# Effect of ML792 on SUMO2/3 chromatin pull-downs in androgen-stimulated human VCaP cells

VCaP prostate cancer cells were treated for 24 h with the SUMO-activating enzyme inhibitor ML792 or DMSO, and with the androgen dihydrotestosterone (DHT) for the final 2 h. SUMO2/3 and its associated chromatin proteins were then captured by formaldehyde crosslinking and immunoprecipitation (RIME).

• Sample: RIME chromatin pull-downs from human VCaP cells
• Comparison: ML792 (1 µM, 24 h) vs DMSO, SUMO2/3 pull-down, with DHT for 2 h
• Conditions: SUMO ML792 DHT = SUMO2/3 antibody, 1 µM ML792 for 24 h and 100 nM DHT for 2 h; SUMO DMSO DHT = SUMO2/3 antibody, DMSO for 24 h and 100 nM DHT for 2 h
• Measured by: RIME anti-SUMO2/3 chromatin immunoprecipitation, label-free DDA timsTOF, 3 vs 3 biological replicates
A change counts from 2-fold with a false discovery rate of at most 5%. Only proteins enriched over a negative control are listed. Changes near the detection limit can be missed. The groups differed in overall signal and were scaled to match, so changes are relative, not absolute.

Of 3152 proteins compared, none was higher and 250 lower in “SUMO ML792 DHT” than in “SUMO DMSO DHT”.

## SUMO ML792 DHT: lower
• RIF1 – Telomere-associated protein RIF1	30x, q=0.002
• ZFHX3 – Zinc finger homeobox protein 3	27x, q=0.002
• ZBTB2 – Zinc finger and BTB domain-containing protein 2	23x, q=0.004
• GATAD2A – Transcriptional repressor p66-alpha	22x, q=0.008
• SMARCD2 – SWI/SNF-related matrix-associated actin-dependent regulator of chromatin subfamily D member 2	21x, q=0.004
• BEND3 – BEN domain-containing protein 3	20x, q=0.008
• ARID5B – AT-rich interactive domain-containing protein 5B	20x, q=0.005
• SETDB1 – Histone-lysine N-methyltransferase SETDB1	19x, q=0.005
• KMT2C – Histone-lysine N-methyltransferase 2C	19x, q=0.005
• ARID1A – AT-rich interactive domain-containing protein 1A	19x, q=0.02
• SMARCAD1 – SWI/SNF-related matrix-associated actin-dependent regulator of chromatin subfamily A containing DEAD/H box 1	19x, q=0.004
• GTF3C2 – General transcription factor 3C polypeptide 2	18x, q=0.004
• EMSY – BRCA2-interacting transcriptional repressor EMSY	17x, q=0.004
• KDM6A – Lysine-specific demethylase 6A	17x, q=0.01
• MGA – MAX gene-associated protein	16x, q=0.008
• TCF20 – Transcription factor 20	16x, q=0.006
• GTF2IRD1 – General transcription factor II-I repeat domain-containing protein 1	16x, q=0.006
• YEATS2 – YEATS domain-containing protein 2	15x, q=0.0008
• TRRAP – Transformation/transcription domain-associated protein	14x, q=0.008
• MSH6 – DNA mismatch repair protein Msh6	14x, q=0.02
• SRBD1 – S1 RNA-binding domain-containing protein 1	14x, q=0.008
• KAT7 – Histone acetyltransferase KAT7	13x, q=0.01
• TARBP1 – tRNA (guanosine(18)-2'-O)-methyltransferase TARBP1	13x, q=0.006
• MORC2 – ATPase MORC2	13x, q=0.005
• XPOT – Exportin-T	12x, q=0.007
• ZBTB40 – Zinc finger and BTB domain-containing protein 40	12x, q=0.008
• ZHX2 – Zinc fingers and homeoboxes protein 2	12x, q=0.003
• CHD6 – Chromodomain-helicase-DNA-binding protein 6	12x, q=0.008
• POLR3B – DNA-directed RNA polymerase III subunit RPC2	12x, q=0.008
• ZKSCAN1 – Zinc finger protein with KRAB and SCAN domains 1	12x, q=0.008
• PAXIP1 – PAX-interacting protein 1	12x, q=0.008
• DCAF1 – DDB1- and CUL4-associated factor 1	12x, q=0.02
• ZNF512B – Zinc finger protein 512B	12x, q=0.009
• CUX1 – Homeobox protein cut-like 1	11x, q=0.02
• TRMT1 – tRNA (guanine(26)-N(2))-dimethyltransferase	11x, q=0.01
• CUL1 – Cullin-1	11x, q=0.02
• DIDO1 – Death-inducer obliterator 1	11x, q=0.01
• KIAA1958 – Uncharacterized protein KIAA1958	11x, q=0.008
• NSD1 – Histone-lysine N-methyltransferase, H3 lysine-36 specific	11x, q=0.01
• LCOR – Ligand-dependent corepressor	10x, q=0.02
• RXRA – Retinoic acid receptor RXR-alpha	10x, q=0.01
• PCGF6 – Polycomb group RING finger protein 6	10x, q=0.01
• GTF2B – Transcription initiation factor IIB	10x, q=0.03
• NIPBL – Nipped-B-like protein	10x, q=0.01
• IRF2BP2 – Interferon regulatory factor 2-binding protein 2	10x, q=0.006
• NR2C2 – Nuclear receptor subfamily 2 group C member 2	10x, q=0.005
• BRD2 – Bromodomain-containing protein 2	10x, q=0.01
• DAXX – Death domain-associated protein 6	9.8x, q=0.01
• ARNT – Aryl hydrocarbon receptor nuclear translocator	9.7x, q=0.02
• ERG – Transcriptional regulator ERG	9.7x, q=0.006
• PLRG1 – Pleiotropic regulator 1	9.6x, q=0.01
• ZMYM3 – Zinc finger MYM-type protein 3	9.6x, q=0.02
• ZMYM2 – Zinc finger MYM-type protein 2	9.5x, q=0.002
• RAD21 – Double-strand-break repair protein rad21 homolog	9.5x, q=0.02
• FANCI – Fanconi anemia group I protein	9.4x, q=0.01
• CHD3 – Chromodomain-helicase-DNA-binding protein 3	9.4x, q=0.002
• CUL5 – Cullin-5	9.2x, q=0.02
• SIN3B – Paired amphipathic helix protein Sin3b	8.9x, q=0.04
• NCOR2 – Nuclear receptor corepressor 2	8.8x, q=0.002
• SBNO1 – Protein strawberry notch homolog 1	8.7x, q=0.02
• ZNF451 – E3 SUMO-protein ligase ZNF451	8.4x, q=0.007
• POLR3A – DNA-directed RNA polymerase III subunit RPC1	8.2x, q=0.02
• NSD3 – Histone-lysine N-methyltransferase NSD3	8.2x, q=0.02
• LRWD1 – Leucine-rich repeat and WD repeat-containing protein 1	8.2x, q=0.02
• LRRC41 – Leucine-rich repeat-containing protein 41	8.1x, q=0.02
• HDAC2 – Histone deacetylase 2	8.1x, q=0.006
• RFC5 – Replication factor C subunit 5	7.9x, q=0.03
• THOC1 – THO complex subunit 1	7.8x, q=0.008
• PPM1G – Protein phosphatase 1G	7.8x, q=0.02
• EHMT2 – Histone-lysine N-methyltransferase EHMT2	7.8x, q=0.002
• PDS5B – Sister chromatid cohesion protein PDS5 homolog B	7.7x, q=0.003
• ORC3 – Origin recognition complex subunit 3	7.5x, q=0.03
• INTS1 – Integrator complex subunit 1	7.5x, q=0.03
• ZHX1 – Zinc fingers and homeoboxes protein 1	7.3x, q=0.004
• STAG2 – Cohesin subunit SA-2	7.2x, q=0.02
• SETX – Probable helicase senataxin	7.1x, q=0.009
• GATA2 – Endothelial transcription factor GATA-2	7.1x, q=0.04
• EPM2AIP1 – EPM2A-interacting protein 1	7x, q=0.008
• GATAD1 – GATA zinc finger domain-containing protein 1	6.8x, q=0.04
• NELFA – Negative elongation factor A	6.6x, q=0.02
• CASZ1 – Zinc finger protein castor homolog 1	6.6x, q=0.002
• ZMYND8 – MYND-type zinc finger-containing chromatin reader ZMYND8	6.4x, q=0.004
• ZNF445 – Zinc finger protein 445	6.3x, q=0.003
• NCOR1 – Nuclear receptor corepressor 1	6.1x, q=0.004
• SIN3A – Paired amphipathic helix protein Sin3a	6x, q=0.04
• SPINDOC – Spindlin interactor and repressor of chromatin-binding protein	5.9x, q=0.004
• ZNF644 – Zinc finger protein 644	5.9x, q=0.009
• PBRM1 – Protein polybromo-1	5.9x, q=0.003
• ATM – Serine-protein kinase ATM	5.8x, q=0.03
• HOXA13 – Homeobox protein Hox-A13	5.5x, q=0.01
• OGT – UDP-N-acetylglucosamine--peptide N-acetylglucosaminyltransferase 110 kDa subunit	5.4x, q=0.01
• ZNF148 – Zinc finger protein 148	5.4x, q=0.02
• GRHL2 – Grainyhead-like protein 2 homolog	5.3x, q=0.004
• ATRX – Transcriptional regulator ATRX	5.2x, q=0.002
• ZZZ3 – ZZ-type zinc finger-containing protein 3	5.1x, q=0.008
• FKBP5 – Peptidyl-prolyl cis-trans isomerase FKBP5	5x, q=0.02
• RERE – Arginine-glutamic acid dipeptide repeats protein	4.9x, q=0.02
• TCEA3 – Transcription elongation factor A protein 3	4.8x, q=0.02
• UBE2I – SUMO-conjugating enzyme UBC9	4.8x, q=0.02
• ZNF462 – Zinc finger protein 462	4.7x, q=0.002
• MED12 – Mediator of RNA polymerase II transcription subunit 12	4.6x, q=0.02
• XPO5 – Exportin-5	4.5x, q=0.002
• RPRD2 – Regulation of nuclear pre-mRNA domain-containing protein 2	4.5x, q=0.04
• CHD8 – Chromodomain-helicase-DNA-binding protein 8	4.5x, q=0.02
• PIAS2 – E3 SUMO-protein ligase PIAS2	4.5x, q=0.006
• MSH2 – DNA mismatch repair protein Msh2	4.3x, q=0.04
• PCNA – Proliferating cell nuclear antigen	4.2x, q=0.04
• WAC – WW domain-containing adapter protein with coiled-coil	4.2x, q=0.04
• CIZ1 – Cip1-interacting zinc finger protein	4.2x, q=0.03
• CHAMP1 – Chromosome alignment-maintaining phosphoprotein 1	4.1x, q=0.006
• HMG20A – High mobility group protein 20A	4.1x, q=0.04
• BAZ2A – Bromodomain adjacent to zinc finger domain protein 2A	4.1x, q=0.04
• NELFE – Negative elongation factor E	4x, q=0.01
• KDM1A – Lysine-specific histone demethylase 1A	4x, q=0.003
• FOXP1 – Forkhead box protein P1	3.9x, q=0.006
• RCOR1 – REST corepressor 1	3.9x, q=0.006
• ZBTB10 – Zinc finger and BTB domain-containing protein 10	3.9x, q=0.005
• TLE3 – Transducin-like enhancer protein 3	3.9x, q=0.007
• ARL14EP – ARL14 effector protein	3.9x, q=0.03
• KDM3B – Lysine-specific demethylase 3B	3.8x, q=0.005
• PAF1 – RNA polymerase II-associated factor 1 homolog	3.8x, q=0.04
• MBD3 – Methyl-CpG-binding domain protein 3	3.7x, q=0.009
• ACTL6A – Actin-like protein 6A	3.7x, q=0.02
• NKX3-1 – Homeobox protein Nkx-3.1	3.7x, q=0.03
• ATF7IP – Activating transcription factor 7-interacting protein 1	3.6x, q=0.01
• HLTF – Helicase-like transcription factor	3.5x, q=0.04
• ZNF687 – Zinc finger protein 687	3.5x, q=0.009
• GTF3C1 – General transcription factor 3C polypeptide 1	3.5x, q=0.02
• PPIL2 – RING-type E3 ubiquitin-protein ligase PPIL2	3.5x, q=0.02
• LTA4H – Leukotriene A-4 hydrolase	3.4x, q=0.03
• FOXA1 – Hepatocyte nuclear factor 3-alpha	3.4x, q=0.01
• MED23 – Mediator of RNA polymerase II transcription subunit 23	3.4x, q=0.04
• PIAS3 – E3 SUMO-protein ligase PIAS3	3.4x, q=0.04
• GATAD2B – Transcriptional repressor p66-beta	3.2x, q=0.005
• SMCHD1 – Structural maintenance of chromosomes flexible hinge domain-containing protein 1	3.2x, q=0.004
• RBBP7 – Histone-binding protein RBBP7	3.2x, q=0.02
• BAZ1B – Tyrosine-protein kinase BAZ1B	3.2x, q=0.04
• TP53BP1 – TP53-binding protein 1	3.2x, q=0.01
• NCOA2 – Nuclear receptor coactivator 2	3.2x, q=0.04
• MCM4 – DNA replication licensing factor MCM4	3.2x, q=0.01
• ZC3H14 – Zinc finger CCCH domain-containing protein 14	3.1x, q=0.04
• MTA1 – Metastasis-associated protein MTA1	3x, q=0.004
• IRF2BP1 – Interferon regulatory factor 2-binding protein 1	3x, q=0.03
• PDS5A – Sister chromatid cohesion protein PDS5 homolog A	3x, q=0.005
• WIZ – Protein Wiz	3x, q=0.004
• CHD4 – Chromodomain-helicase-DNA-binding protein 4	3x, q=0.002
• GMPS – GMP synthase [glutamine-hydrolyzing]	2.8x, q=0.02
• NBN – Nibrin	2.8x, q=0.04
• MCM5 – DNA replication licensing factor MCM5	2.7x, q=0.01
• SMARCE1 – SWI/SNF-related matrix-associated actin-dependent regulator of chromatin subfamily E member 1	2.7x, q=0.04
• ZBTB20 – Zinc finger and BTB domain-containing protein 20	2.6x, q=0.006
• SMARCA4 – SWI/SNF-related matrix-associated actin-dependent regulator of chromatin subfamily A member 4	2.6x, q=0.008
• SMARCC1 – SWI/SNF complex subunit SMARCC1	2.6x, q=0.01
• RECQL – ATP-dependent DNA helicase Q1	2.5x, q=0.01
• SMC3 – Structural maintenance of chromosomes protein 3	2.5x, q=0.009
• SART3 – Spliceosome associated factor 3, U4/U6 recycling protein	2.4x, q=0.008
• SUPT5H – Transcription elongation factor SPT5	2.4x, q=0.02
• ADNP – Activity-dependent neuroprotector homeobox protein	2.4x, q=0.005
• MORC3 – MORC family CW-type zinc finger protein 3	2.4x, q=0.008
• GTF3C4 – General transcription factor 3C polypeptide 4	2.3x, q=0.03
• POGZ – Pogo transposable element with ZNF domain	2.3x, q=0.006
• GTF3C3 – General transcription factor 3C polypeptide 3	2.3x, q=0.04
• RBBP4 – Histone-binding protein RBBP4	2.3x, q=0.02
• TRIM24 – Transcription intermediary factor 1-alpha	2.2x, q=0.02
• MTA2 – Metastasis-associated protein MTA2	2.1x, q=0.03
• HDAC1 – Histone deacetylase 1	2.1x, q=0.05
• HCFC1 – Host cell factor 1	2x, q=0.02

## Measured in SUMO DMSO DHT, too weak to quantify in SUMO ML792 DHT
• RSF1 – Remodeling and spacing factor 1	3/3 replicates
• ZHX3 – Zinc fingers and homeoboxes protein 3	3/3 replicates
• L3MBTL2 – Lethal(3)malignant brain tumor-like protein 2	3/3 replicates
• KDM5C – Lysine-specific demethylase 5C	3/3 replicates
• ZBTB21 – Zinc finger and BTB domain-containing protein 21	3/3 replicates
• EP400 – E1A-binding protein p400	3/3 replicates
• BPTF – Nucleosome-remodeling factor subunit BPTF	3/3 replicates
• RCOR3 – REST corepressor 3	3/3 replicates
• SMARCA2 – SWI/SNF-related matrix-associated actin-dependent regulator of chromatin subfamily A member 2	3/3 replicates
• RAD54L2 – Helicase ARIP4	3/3 replicates
• BCOR – BCL-6 corepressor	3/3 replicates
• MIDEAS – Mitotic deacetylase-associated SANT domain protein	3/3 replicates
• NACC1 – Nucleus accumbens-associated protein 1	3/3 replicates
• KDM5A – Lysine-specific demethylase 5A	3/3 replicates
• KAT14 – Cysteine-rich protein 2-binding protein	3/3 replicates
• EP300 – Histone acetyltransferase p300	3/3 replicates
• KDM5B – Lysine-specific demethylase 5B	3/3 replicates
• ZNF280C – Zinc finger protein 280C	3/3 replicates
• ZNF397 – Zinc finger protein 397	3/3 replicates
• MBD1 – Methyl-CpG-binding domain protein 1	3/3 replicates
• TBX3 – T-box transcription factor TBX3	3/3 replicates
• ZBTB33 – Transcriptional regulator Kaiso	3/3 replicates
• RREB1 – Ras-responsive element-binding protein 1	3/3 replicates
• TADA3 – Transcriptional adapter 3	3/3 replicates
• ZNF384 – Zinc finger protein 384	3/3 replicates
• ORC5 – Origin recognition complex subunit 5	3/3 replicates
• USP34 – Ubiquitin carboxyl-terminal hydrolase 34	3/3 replicates
• ZNF629 – Zinc finger protein 629	3/3 replicates
• ZNF280D – Zinc finger protein 280D	3/3 replicates
• ZNF518A – Zinc finger protein 518A	3/3 replicates
• PAPOLA – Poly(A) polymerase alpha	3/3 replicates
• ESRRA – Steroid hormone receptor ERR1	3/3 replicates
• CBX8 – Chromobox protein homolog 8	3/3 replicates
• SKI – Ski oncogene	3/3 replicates
• HNF1B – Hepatocyte nuclear factor 1-beta	3/3 replicates
• TNRC18 – Trinucleotide repeat-containing gene 18 protein	3/3 replicates
• ZNF274 – Neurotrophin receptor-interacting factor homolog	3/3 replicates
• PIAS4 – E3 SUMO-protein ligase PIAS4	3/3 replicates
• RAI1 – Retinoic acid-induced protein 1	3/3 replicates
• MTA3 – Metastasis-associated protein MTA3	3/3 replicates
• PHF12 – PHD finger protein 12	3/3 replicates
• ZNF639 – Zinc finger protein 639	3/3 replicates
• ARID4A – AT-rich interactive domain-containing protein 4A	3/3 replicates
• TADA2A – Transcriptional adapter 2-alpha	3/3 replicates
• UBN2 – Ubinuclein-2	3/3 replicates
• METTL14 – N(6)-adenosine-methyltransferase non-catalytic subunit METTL14	3/3 replicates
• ZNF316 – Zinc finger protein 316	3/3 replicates
• LIN54 – Protein lin-54 homolog	3/3 replicates
• TPX2 – Targeting protein for Xklp2	3/3 replicates
• NOSIP – Nitric oxide synthase-interacting protein	3/3 replicates
• NUB1 – NEDD8 ultimate buster 1	3/3 replicates
• DNTTIP1 – Deoxynucleotidyltransferase terminal-interacting protein 1	3/3 replicates
• PHF14 – PHD finger protein 14	3/3 replicates
• ZFHX4 – Zinc finger homeobox protein 4	3/3 replicates
• PMS1 – PMS1 protein homolog 1	3/3 replicates
• YEATS4 – YEATS domain-containing protein 4	3/3 replicates
• ARID2 – AT-rich interactive domain-containing protein 2	3/3 replicates
• HOMEZ – Homeobox and leucine zipper protein Homez	3/3 replicates
• UHRF2 – E3 ubiquitin-protein ligase UHRF2	3/3 replicates
• PHIP – PH-interacting protein	3/3 replicates
• ARID4B – AT-rich interactive domain-containing protein 4B	3/3 replicates
• KMT2D – Histone-lysine N-methyltransferase 2D	3/3 replicates
• TBL1X – F-box-like/WD repeat-containing protein TBL1X	3/3 replicates
• ORC2 – Origin recognition complex subunit 2	3/3 replicates
• SEPHS1 – Selenide, water dikinase 1	3/3 replicates
• ZNF777 – Zinc finger protein 777	3/3 replicates
• SMARCD1 – SWI/SNF-related matrix-associated actin-dependent regulator of chromatin subfamily D member 1	3/3 replicates
• ZNF281 – Zinc finger protein 281	3/3 replicates
• MEN1 – Menin	3/3 replicates
• ZMYM1 – Zinc finger MYM-type protein 1	3/3 replicates
• RFC3 – Replication factor C subunit 3	3/3 replicates
• SAP130 – Histone deacetylase complex subunit SAP130	3/3 replicates
• ZNF827 – Zinc finger protein 827	3/3 replicates
• SCML2 – Sex comb on midleg-like protein 2	3/3 replicates
• ARID1B – AT-rich interactive domain-containing protein 1B	3/3 replicates
• WDHD1 – WD repeat and HMG-box DNA-binding protein 1	3/3 replicates
• SMARCA1 – SWI/SNF-related matrix-associated actin-dependent regulator of chromatin subfamily A member 1	3/3 replicates
• CBX4 – E3 SUMO-protein ligase CBX4	3/3 replicates
• BRD4 – Bromodomain-containing protein 4	3/3 replicates
• TOP3A – DNA topoisomerase 3-alpha	3/3 replicates
• BRD7 – Bromodomain-containing protein 7	3/3 replicates
• FOXP4 – Forkhead box protein P4	3/3 replicates
• XPC – DNA repair protein complementing XP-C cells	3/3 replicates

Many of the proteins recovered less after inhibition belong to chromatin-remodelling and repressor complexes. Examples include SWI/SNF subunits (SMARCD2, ARID1A, SMARCA2), SETDB1, MORC2 and BCOR. The decrease reflects loss of SUMO2/3 conjugation or association, and does not show that these proteins change in abundance.